**Protein abundance in undifferentiated human KOLF2.1J induced pluripotent stem cells (1 to 249 of 7998)**

KOLF2.1J is a widely shared human induced pluripotent stem cell line. Whole-cell lysates of undifferentiated cells, the starting point of a neuronal differentiation time course, were analysed by label-free data-independent acquisition mass spectrometry with FAIMS ion mobility at a single compensation voltage of -35 V. Proteins were quantified without a spectral library in Spectronaut.

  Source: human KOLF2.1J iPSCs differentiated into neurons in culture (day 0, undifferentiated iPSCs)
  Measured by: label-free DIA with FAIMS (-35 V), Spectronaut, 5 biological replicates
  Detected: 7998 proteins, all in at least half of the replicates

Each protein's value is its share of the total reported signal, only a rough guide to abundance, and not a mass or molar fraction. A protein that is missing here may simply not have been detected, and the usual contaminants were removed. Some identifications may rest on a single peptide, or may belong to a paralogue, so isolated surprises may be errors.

Rank	Gene	Accession	Protein name	Share (ppm)
1	GAPDH	P04406	Glyceraldehyde-3-phosphate dehydrogenase	23000
2	TUBB2B	Q9BVA1	Tubulin beta-2B chain	15000
3	EEF2	P13639	Elongation factor 2	9800
4	ENO1	P06733	Alpha-enolase	8000
5	ACTB	P60709	Actin, cytoplasmic 1	7100
6	PPIA	P62937	Peptidyl-prolyl cis-trans isomerase A	7000
7	HMGA1	P17096	High mobility group protein HMG-I/HMG-Y	5600
8	HNRNPU	Q00839	Heterogeneous nuclear ribonucleoprotein U	5400
9	RPS10	P46783	Small ribosomal subunit protein eS10	5300
10	HSPA8	P11142	Heat shock cognate 71 kDa protein	5200
11	EEF1G	P26641	Elongation factor 1-gamma	4700
12	VCP	P55072	Transitional endoplasmic reticulum ATPase	4500
13	RPL31	P62899	Large ribosomal subunit protein eL31	4500
14	SERPINH1	P50454	Serpin H1	4400
15	RPL5	P46777	Large ribosomal subunit protein uL18	4300
16	EIF4A1	P60842	Eukaryotic initiation factor 4A-I	4300
17	PDIA3	P30101	Protein disulfide-isomerase A3	4300
18	RAN	P62826	GTP-binding nuclear protein Ran	4100
19	HNRNPA2B1	P22626	Heterogeneous nuclear ribonucleoproteins A2/B1	4000
20	RPS14	P62263	Small ribosomal subunit protein uS11	4000
21	HSPA5	P11021	Endoplasmic reticulum chaperone BiP	3900
22	HSPD1	P10809	60 kDa heat shock protein, mitochondrial	3900
23	TRIM28	Q13263	Transcription intermediary factor 1-beta	3800
24	PHGDH	O43175	D-3-phosphoglycerate dehydrogenase	3700
25	TKT	P29401	Transketolase	3600
26	ALDOA	P04075	Fructose-bisphosphate aldolase A	3600
27	RPS3	P23396	Small ribosomal subunit protein uS3	3600
28	PAICS	P22234	Bifunctional phosphoribosylaminoimidazole carboxylase/phosphoribosylaminoimidazole succinocarboxamide synthetase	3400
29	MDH2	P40926	Malate dehydrogenase, mitochondrial	3300
30	HNRNPH1	P31943	Heterogeneous nuclear ribonucleoprotein H	3300
31	DDX5	P17844	Probable ATP-dependent RNA helicase DDX5	3300
32	RPL12	P30050	Large ribosomal subunit protein uL11	3200
33	CCT4	P50991	T-complex protein 1 subunit delta	3100
34	PKM	P14618	Pyruvate kinase PKM	3100
35	NAP1L1	B7Z9C2	Nucleosome assembly protein 1 like 1	3000
36	RPS6	P62753	Small ribosomal subunit protein eS6	2900
37	XRCC6	P12956	X-ray repair cross-complementing protein 6	2900
38	RPL11	P62913	Large ribosomal subunit protein uL5	2700
39	FASN	P49327	Fatty acid synthase	2600
40	HSPA9	P38646	Stress-70 protein, mitochondrial	2600
41	NCL	P19338	Nucleolin	2600
42	MATR3	P43243	Matrin-3	2600
43	HSP90AA1	P07900	Heat shock protein HSP 90-alpha	2500
44	RPS4X	P62701	Small ribosomal subunit protein eS4, X isoform	2500
45	RPL4	P36578	Large ribosomal subunit protein uL4	2400
46	HNRNPC	P07910	Heterogeneous nuclear ribonucleoproteins C1/C2	2400
47	RPL26/RPL26L1	P61254	Large ribosomal subunit protein uL24	2400
48	CALR	P27797	Calreticulin	2400
49	PTBP1	P26599	Polypyrimidine tract-binding protein 1	2400
50	PGK1	P00558	Phosphoglycerate kinase 1	2400
51	HSPA4	P34932	Heat shock 70 kDa protein 4	2300
52	ACLY	P53396	ATP-citrate synthase	2300
53	ILF3	Q12906	Interleukin enhancer-binding factor 3	2300
54	RPS8	P62241	Small ribosomal subunit protein eS8	2300
55	RPS3A	P61247	Small ribosomal subunit protein eS1	2200
56	CCT8	P50990	T-complex protein 1 subunit theta	2200
57	HNRNPA3	P51991	Heterogeneous nuclear ribonucleoprotein A3	2100
58	TARS1	P26639	Threonine--tRNA ligase 1, cytoplasmic	2100
59	SYNCRIP	O60506	Heterogeneous nuclear ribonucleoprotein Q	2100
60	MDH1	P40925	Malate dehydrogenase, cytoplasmic	2100
61	KPNA2	P52292	Importin subunit alpha-1	2000
62	EIF3A	Q14152	Eukaryotic translation initiation factor 3 subunit A	2000
63	HSP90B1	P14625	Endoplasmin	2000
64	RPS19	P39019	Small ribosomal subunit protein eS19	2000
65	RPL6	Q02878	Large ribosomal subunit protein eL6	2000
66	IGF2BP1	Q9NZI8	Insulin-like growth factor 2 mRNA-binding protein 1	2000
67	ATIC	P31939	Bifunctional purine biosynthesis protein ATIC	2000
68	PABPC1	P11940	Polyadenylate-binding protein 1	2000
69	RPL29	P47914	Large ribosomal subunit protein eL29	1900
70	RACK1	P63244	Small ribosomal subunit protein RACK1	1900
71	HNRNPD	Q14103	Heterogeneous nuclear ribonucleoprotein D0	1900
72	LDHA	P00338	L-lactate dehydrogenase A chain	1900
73	RPLP1	P05386	Large ribosomal subunit protein P1	1900
74	FLNA	P21333	Filamin-A	1900
75	HMGB1	P09429	High mobility group protein B1	1900
76	PGAM1	P18669	Phosphoglycerate mutase 1	1900
77	PGD	P52209	6-phosphogluconate dehydrogenase, decarboxylating	1900
78	TUBA1A	Q71U36	Tubulin alpha-1A chain	1800
79	ATP5F1A	P25705	ATP synthase F(1) complex subunit alpha, mitochondrial	1800
80	CCT2	P78371	T-complex protein 1 subunit beta	1800
81	DHX15	O43143	ATP-dependent RNA helicase DHX15	1800
82	ILF2	Q12905	Interleukin enhancer-binding factor 2	1800
83	DHX9	Q08211	ATP-dependent RNA helicase A	1800
84	PEBP1	P30086	Phosphatidylethanolamine-binding protein 1	1800
85	RPSA	P08865	Small ribosomal subunit protein uS2	1700
86	KIF20B	Q96Q89	Kinesin-like protein KIF20B	1700
87	STMN1	P16949	Stathmin	1700
88	GANAB	Q14697	Neutral alpha-glucosidase AB	1700
89	RPS28	P62857	Small ribosomal subunit protein eS28	1700
90	ACTN1	P12814	Alpha-actinin-1	1700
91	HMGCS1	Q01581	Hydroxymethylglutaryl-CoA synthase, cytoplasmic	1700
92	NME1-NME2	Q32Q12	Nucleoside diphosphate kinase	1700
93	UBA1	P22314	Ubiquitin-like modifier-activating enzyme 1	1700
94	RBMX/RBMXL1	P38159	RNA-binding motif protein, X chromosome	1700
95	CAND1	Q86VP6	Cullin-associated NEDD8-dissociated protein 1	1600
96	PARP1	P09874	Poly [ADP-ribose] polymerase 1	1600
97	MYH9	P35579	Myosin-9	1600
98	RPS7	P62081	Small ribosomal subunit protein eS7	1600
99	YBX1	P67809	Y-box-binding protein 1	1600
100	PDIA6	Q15084	Protein disulfide-isomerase A6	1600
101	PSAT1	Q9Y617	Phosphoserine aminotransferase	1600
102	RPL7	P18124	Large ribosomal subunit protein uL30	1500
103	HSPA1A/HSPA1B	P0DMV8	Heat shock 70 kDa protein 1A	1500
104	PCBP2	Q15366	Poly(rC)-binding protein 2	1500
105	MTHFD1	P11586	C-1-tetrahydrofolate synthase, cytoplasmic	1500
106	VARS1	P26640	Valine--tRNA ligase	1500
107	G3BP1	Q13283	Ras GTPase-activating protein-binding protein 1	1500
108	PRDX2	P32119	Peroxiredoxin-2	1500
109	LIN28A	Q9H9Z2	Protein lin-28 homolog A	1500
110	UGP2	Q16851	UTP--glucose-1-phosphate uridylyltransferase	1500
111	NASP	P49321	Nuclear autoantigenic sperm protein	1500
112	H1-5	P16401	Histone H1.5	1500
113	PDIA4	P13667	Protein disulfide-isomerase A4	1400
114	SET	Q01105	Protein SET	1400
115	TMPO	P42166	Lamina-associated polypeptide 2, isoform alpha	1400
116	SRSF1	Q07955	Serine/arginine-rich splicing factor 1	1400
117	RPLP0	P05388	Large ribosomal subunit protein uL10	1400
118	IPO7	O95373	Importin-7	1400
119	TUBA4A	P68366	Tubulin alpha-4A chain	1400
120	ANXA5	P08758	Annexin A5	1400
121	TPI1	P60174	Triosephosphate isomerase	1400
122	KPNB1	Q14974	Importin subunit beta-1	1400
123	SSRP1	Q08945	FACT complex subunit SSRP1	1400
124	RPS13	P62277	Small ribosomal subunit protein uS15	1400
125	PHB2	Q99623	Prohibitin-2	1400
126	EIF4B	P23588	Eukaryotic translation initiation factor 4B	1400
127	RPL13A	P40429	Large ribosomal subunit protein uL13	1400
128	SLC25A3	Q00325	Solute carrier family 25 member 3	1400
129	XRCC5	P13010	X-ray repair cross-complementing protein 5	1300
130	APEX1	P27695	DNA repair nuclease/redox regulator APEX1	1300
131	PSIP1	O75475	PC4 and SFRS1-interacting protein	1300
132	H2AZ1/H2AZ2	P0C0S5	Histone H2A.Z	1300
133	ANXA2	P07355	Annexin A2	1300
134	IGF2BP3	O00425	Insulin-like growth factor 2 mRNA-binding protein 3	1300
135	RPL18A	Q02543	Large ribosomal subunit protein eL20	1300
136	FDFT1	P37268	Squalene synthase	1300
137	PCBP1	Q15365	Poly(rC)-binding protein 1	1300
138	LDHB	P07195	L-lactate dehydrogenase B chain	1300
139	SRP14	P37108	Signal recognition particle 14 kDa protein	1300
140	MCM7	P33993	DNA replication licensing factor MCM7	1300
141	RPL7A	P62424	Large ribosomal subunit protein eL8	1300
142	HMGB3	O15347	High mobility group protein B3	1300
143	ADH5	P11766	Alcohol dehydrogenase class-3	1300
144	STIP1	P31948	Stress-induced-phosphoprotein 1	1300
145	CCT5	P48643	T-complex protein 1 subunit epsilon	1300
146	VIM	P08670	Vimentin	1200
147	DBN1	Q16643	Drebrin	1200
148	RPN1	P04843	Dolichyl-diphosphooligosaccharide--protein glycosyltransferase subunit 1	1200
149	NONO	Q15233	Non-POU domain-containing octamer-binding protein	1200
150	RAB19	A4D1S5	Ras-related protein Rab-19	1200
151	FKBP4	Q02790	Peptidyl-prolyl cis-trans isomerase FKBP4	1200
152	TPM3	A0A087WWU8	Tropomyosin 3	1200
153	NACA	E9PAV3	Nascent polypeptide-associated complex subunit alpha, muscle-specific form	1200
154	PSMB1	P20618	Proteasome subunit beta type-1	1200
155	TUBB4A	P04350	Tubulin beta-4A chain	1200
156	RPL30	P62888	Large ribosomal subunit protein eL30	1200
157	SUMO3/SUMO2/SUMO4	P55854	Small ubiquitin-related modifier 3	1200
158	IDH1	O75874	Isocitrate dehydrogenase [NADP] cytoplasmic	1200
159	PRKDC	P78527	DNA-dependent protein kinase catalytic subunit	1200
160	TCP1	P17987	T-complex protein 1 subunit alpha	1200
161	CANX	P27824	Calnexin	1200
162	SHMT2	P34897	Serine hydroxymethyltransferase, mitochondrial	1100
163	RPL19	P84098	Large ribosomal subunit protein eL19	1100
164	RPS2	P15880	Small ribosomal subunit protein uS5	1100
165	CLTC	Q00610	Clathrin heavy chain 1	1100
166	SNRNP70	P08621	U1 small nuclear ribonucleoprotein 70 kDa	1100
167	H2BC12/H2BC11/H2BC17/…	O60814	Histone H2B type 1-K	1100
168	ATP5F1B	P06576	ATP synthase F(1) complex subunit beta, mitochondrial	1100
169	RPS5	P46782	Small ribosomal subunit protein uS7	1100
170	CCT3	P49368	T-complex protein 1 subunit gamma	1100
171	P4HB	P07237	Protein disulfide-isomerase	1100
172	PRMT1	Q99873	Protein arginine N-methyltransferase 1	1100
173	SSB	P05455	Lupus La protein	1100
174	CAP1	Q01518	Adenylyl cyclase-associated protein 1	1100
175	HNRNPM	P52272	Heterogeneous nuclear ribonucleoprotein M	1100
176	CAPZB	P47756	F-actin-capping protein subunit beta	1100
177	RDX	P35241	Radixin	1100
178	TUFM	P49411	Elongation factor Tu, mitochondrial	1100
179	DDX1	Q92499	ATP-dependent RNA helicase DDX1	1100
180	RPS24	P62847	Small ribosomal subunit protein eS24	1100
181	SLC3A2	P08195	Amino acid transporter heavy chain SLC3A2	1000
182	AARS1	P49588	Alanine--tRNA ligase, cytoplasmic	1000
183	EIF3B	P55884	Eukaryotic translation initiation factor 3 subunit B	1000
184	CCT6A	P40227	T-complex protein 1 subunit zeta	1000
185	C1QBP	Q07021	Complement component 1 Q subcomponent-binding protein, mitochondrial	1000
186	PTGES3	Q15185	Prostaglandin E synthase 3	1000
187	H2BC20P/H2BC19P	Q6DN03	Putative histone H2B type 2-C	1000
188	CS	O75390	Citrate synthase, mitochondrial	1000
189	HYOU1	Q9Y4L1	Hypoxia up-regulated protein 1	1000
190	FIGLA	Q6QHK4	Factor in the germline alpha	1000
191	GPI	P06744	Glucose-6-phosphate isomerase	1000
192	CFL1	P23528	Cofilin-1	1000
193	DYNC1H1	Q14204	Cytoplasmic dynein 1 heavy chain 1	990
194	TUBAL3	A6NHL2	Tubulin alpha chain-like 3	970
195	RARS1	P54136	Arginine--tRNA ligase, cytoplasmic	960
196	RPL14	P50914	Large ribosomal subunit protein eL14	960
197	RPL22	P35268	Large ribosomal subunit protein eL22	940
198	GSTP1	P09211	Glutathione S-transferase P	940
199	PSMC2	P35998	26S proteasome regulatory subunit 7	940
200	YWHAE	P62258	14-3-3 protein epsilon	940
201	MYH10	P35580	Myosin-10	930
202	PSMA7	O14818	Proteasome subunit alpha type-7	930
203	DDX3X	A0A0D9SF53	RNA helicase	930
204	GTF2I	P78347	General transcription factor II-I	920
205	RUVBL1	Q9Y265	RuvB-like 1	910
206	SRSF2	Q01130	Serine/arginine-rich splicing factor 2	910
207	HNRNPA1	P09651	Heterogeneous nuclear ribonucleoprotein A1	910
208	CNBP	P62633	CCHC-type zinc finger nucleic acid binding protein	910
209	MARCKS	P29966	Myristoylated alanine-rich C-kinase substrate	910
210	NOLC1	Q14978	Nucleolar and coiled-body phosphoprotein 1	900
211	HMGB2	P26583	High mobility group protein B2	900
212	TUBB1	Q9H4B7	Tubulin beta-1 chain	900
213	LMNB1	P20700	Lamin-B1	890
214	PA2G4	Q9UQ80	Proliferation-associated protein 2G4	870
215	LRPPRC	P42704	Leucine-rich PPR motif-containing protein, mitochondrial	870
216	RPL13	P26373	Large ribosomal subunit protein eL13	870
217	HNRNPK	P61978	Heterogeneous nuclear ribonucleoprotein K	860
218	SF3B3	Q15393	Splicing factor 3B subunit 3	860
219	KRT8	P05787	Keratin, type II cytoskeletal 8	860
220	RPL18	Q07020	Large ribosomal subunit protein eL18	850
221	GOT2	P00505	Aspartate aminotransferase, mitochondrial	840
222	PSMC6	P62333	26S proteasome regulatory subunit 10B	840
223	TRA2B	P62995	Transformer-2 protein homolog beta	840
224	DDX39B	Q13838	Spliceosome RNA helicase DDX39B	840
225	GART	P22102	Trifunctional purine biosynthetic protein adenosine-3	830
226	H1-4	P10412	Histone H1.4	830
227	DPYSL2	A0A1C7CYX9	Dihydropyrimidinase-related protein 2	830
228	RPL17	P18621	Large ribosomal subunit protein uL22	830
229	H4C1	P62805	Histone H4	830
230	CTNND1	O60716	Catenin delta-1	830
231	PSPC1	Q8WXF1	Paraspeckle component 1	830
232	GDI2	P50395	Rab GDP dissociation inhibitor beta	830
233	EWSR1	H7BY36	EWS RNA binding protein 1	830
234	PCNA	P12004	Proliferating cell nuclear antigen	820
235	YARS1	P54577	Tyrosine--tRNA ligase, cytoplasmic	820
236	YWHAH	Q04917	14-3-3 protein eta	820
237	ANP32A	P39687	Acidic leucine-rich nuclear phosphoprotein 32 family member A	810
238	FSCN1	Q16658	Fascin	810
239	RPL23	P62829	Large ribosomal subunit protein uL14	800
240	ISYNA1	Q9NPH2	Inositol-3-phosphate synthase 1	800
241	DPYSL3	Q14195	Dihydropyrimidinase-related protein 3	790
242	RUVBL2	Q9Y230	RuvB-like 2	790
243	FUS	P35637	RNA-binding protein FUS	790
244	HNRNPH3	P31942	Heterogeneous nuclear ribonucleoprotein H3	790
245	HK1	P19367	Hexokinase-1	780
246	IARS1	P41252	Isoleucine--tRNA ligase, cytoplasmic	780
247	EPRS1	P07814	Bifunctional glutamate/proline--tRNA ligase	780
248	SRSF11	Q05519	Serine/arginine-rich splicing factor 11	780
249	DDX17	Q92841	Probable ATP-dependent RNA helicase DDX17	780

Glycolytic enzymes, translation factors, ribosomal proteins, chaperones and hnRNPs dominate the list, as expected for fast-growing stem cells. Serine synthesis (PHGDH) and purine synthesis (PAICS) enzymes also rank highly, consistent with the high biosynthetic demand of pluripotent cells.